## Sez6l – Seizure 6-like protein, Mus musculus

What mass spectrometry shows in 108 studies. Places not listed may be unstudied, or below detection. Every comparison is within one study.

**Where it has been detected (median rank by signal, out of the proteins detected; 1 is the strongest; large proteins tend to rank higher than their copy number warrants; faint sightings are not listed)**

  cerebrospinal fluid	#220 of 1100 (7 studies, 140 to 290)
  blood plasma	#630 of 2400 (1 study)
  hippocampus	#2000 of 4800 (31 studies, middle half 1800 to 2500)
  frontal cortex	#1900 of 4200 (1 study)
  primary neurons	#2800 of 9200 (1 study)
  pancreatic islets	#2700 of 7200 (4 studies, 2100 to 3300)
  midbrain	#2300 of 5100 (1 study)
  cerebral cortex	#2800 of 6300 (11 studies, middle half 2300 to 3300)
  dentate gyrus granule cell layer	#2200 of 3700 (1 study)
  hippocampal CA pyramidal cell layer	#2200 of 3800 (1 study)
  thalamus	#3400 of 8800 (1 study)
  hypothalamus	#3000 of 6700 (4 studies, 2500 to 3400)
  brain	#2800 of 6000 (26 studies, middle half 2500 to 3200)
  nucleus accumbens	#2700 of 5400 (1 study)
  corpus callosum	#2600 of 5100 (2 studies, 2400 to 2800)
  cortical cultures	#2400 of 4200 (1 study)
  striatum	#3200 of 6700 (4 studies, 2200 to 4800)
  prefrontal cortex	#3100 of 6300 (2 studies, 2800 to 3400)
  femur	#3200 of 6200 (1 study)
  hippocampal neurons	#3700 of 8000 (1 study)
  cerebellum	#3300 of 6500 (4 studies, 3000 to 4000)
  cortical neurons	#3300 of 6000 (1 study)
  cortex	#3400 of 6700 (1 study)
  pelvis	#3400 of 6100 (1 study)
  forearm bone	#4100 of 6400 (1 study)
  retina	#4600 of 7500 (2 studies, 4500 to 4700)
  MIN6 cells	#5000 of 8300 (1 study)

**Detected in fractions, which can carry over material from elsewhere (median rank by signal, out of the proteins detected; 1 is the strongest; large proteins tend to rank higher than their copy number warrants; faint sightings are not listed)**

  brain, extracellular vesicles	#770 of 3700 (1 study)
  hippocampus, cytosol	#1900 of 7800 (1 study)
  cerebral cortex, cytosol	#2100 of 8200 (1 study)

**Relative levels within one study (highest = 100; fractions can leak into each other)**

  brain 100, liver 16, kidney 16
  brain 100, liver 18, kidney 15

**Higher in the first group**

  spared nerve injury vs sham, 7 days after surgery [L3-5 dorsal root ganglia of 12-week-old male mice]: 2.1-fold (n=6)
  spared nerve injury vs sham, 10 days after surgery [L3-5 dorsal root ganglia of 4-week-old male mice]: 2.1-fold (n=6)
  spared nerve injury vs sham, 10 days after surgery [L3-5 dorsal root ganglia of 12-week-old female mice]: 2.4-fold (n=6)
  spared nerve injury vs sham, 10 days after surgery [L3-5 dorsal root ganglia of 12-week-old male mice]: 2.2-fold (n=6); this study has 4 more such comparisons
  iRhom1 knockout vs wild type [secretome of primary mouse neurons in culture]: 2.7-fold (n=6)

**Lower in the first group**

  BACE1 inhibitor vs control diet, in APPPS1 mice [cerebrospinal fluid of 21.5-month-old APPPS1 mice]: 4.3-fold (n=8)
  oxaliplatin (50 uM, 48 h) vs vehicle [cultured dorsal root ganglion explants of adult wild-type mice]: 3-fold (n=4)
  oxaliplatin (25 uM, 48 h) vs vehicle [cultured dorsal root ganglion explants of adult wild-type mice]: 1.5-fold (n=4)
  beta-cell Vps41 knockout vs floxed control [pancreatic islets of female mice]: 1.6-fold (n=3)

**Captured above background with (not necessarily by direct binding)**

  anti-IgLON5 antibody-induced IgLON5 cluster proximity labeling vs control IgG labeling [primary hippocampal neurons from wild-type neonatal mice cultured to DIV12, biotinylated by antibody-guided proximity labeling]: 2.4-fold (n=4)
  Anxa1-Cre APEX2 pull-down vs Cre-negative control, Lrrk2 G2019S vehicle [streptavidin pull-downs of APEX2-biotinylated proteins from the substantia nigra pars compacta of adult mice with Anxa1-Cre-targeted dopamine neurons]: quantified only in G2019S vehicle (n=3)
  APEX2 labeling vs APEX2-negative control [streptavidin pull-downs from ventral midbrain of adult mice with APEX2 expressed in dopaminergic neurons]: quantified only in VM APEX2 (n=4)

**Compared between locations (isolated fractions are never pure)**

  isolated brain endothelial cells vs full brain tissue [Mus musculus]: quantified only in Full brain (n=4)
  cerebellum vs hippocampus, males [Mus musculus synaptic membranes]: 1.7-fold lower (n=4)
  dorsal spinal cord vs dorsal root ganglia [Mus musculus]: 4.2-fold higher (n=6)
  kidney vs brain [Mus musculus]: 6.5-fold lower (n=2)
  kidney vs brain [Mus musculus]: 6.8-fold lower (n=2)
  liver vs brain [Mus musculus]: 6.4-fold lower (n=2)
  liver vs brain [Mus musculus]: 5.7-fold lower (n=2)